# Pre-mRNA splicing factor, putative (PF3D7_0403200), Plasmodium falciparum

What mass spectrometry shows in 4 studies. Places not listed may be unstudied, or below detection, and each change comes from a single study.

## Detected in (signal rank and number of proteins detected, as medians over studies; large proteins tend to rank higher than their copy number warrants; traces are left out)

  cultured cells (Plasmodium falciparum with Homo sapiens) | no. 770 of 2500 (1 study)
  gametocytes | no. 1000 of 4300 (1 study)
  cultured cells | no. 1100 of 3800 (2 studies, 910 to 1300)
  asexual blood stage (Plasmodium falciparum with Homo sapiens) | no. 1400 of 5900 (1 study)

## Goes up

  GID2 knockout vs wild type — Plasmodium falciparum parasites in cultured human red blood cells, whole cell lysate — 1.6× (n=5)